# Cytokinin bases and ribosides in induced Arabidopsis thaliana ap1 cal AP1-GR inflorescences

Inflorescences of Arabidopsis thaliana carrying the ap1 cal double mutation and a dexamethasone-inducible AP1-GR transgene were treated with dexamethasone to trigger synchronous flower development. Tissue was collected when sepals were initiating, and included inflorescence meristems and young buds. A targeted LC-MS assay measured the cytokinin bases trans-zeatin, cis-zeatin and isopentenyladenine, along with their ribosides. These plants serve as the DRMY1-intact reference for a mutant whose sepals initiate irregularly because of raised cytokinin signaling.

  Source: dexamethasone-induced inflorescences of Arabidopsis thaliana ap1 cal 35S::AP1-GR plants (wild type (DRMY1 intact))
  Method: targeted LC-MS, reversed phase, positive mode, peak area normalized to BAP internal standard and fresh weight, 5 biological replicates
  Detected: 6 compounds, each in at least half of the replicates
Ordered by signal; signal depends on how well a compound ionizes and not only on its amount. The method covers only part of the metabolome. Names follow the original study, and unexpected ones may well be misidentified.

trans-Zeatin riboside; cis-Zeatin riboside; trans-Zeatin; Isopentenyladenosine; Isopentenyladenine; cis-Zeatin.

trans-Zeatin riboside is the most abundant of the measured cytokinins, and cis-zeatin is the least. For each of the three cytokinin types the riboside exceeds the free base. Only six cytokinins were targeted, so the ranking says nothing about other metabolites.